== APZ42_015345 (Charged multivesicular body protein 4B), Daphnia magna ==

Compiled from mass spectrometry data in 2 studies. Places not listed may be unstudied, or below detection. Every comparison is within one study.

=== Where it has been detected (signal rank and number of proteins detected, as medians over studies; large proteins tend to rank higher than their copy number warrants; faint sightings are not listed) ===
- gut | #2000 of 5000 (1 study)
- whole organism | #1500 of 2300 (1 study)
- whole body | #2100 of 4400 (1 study)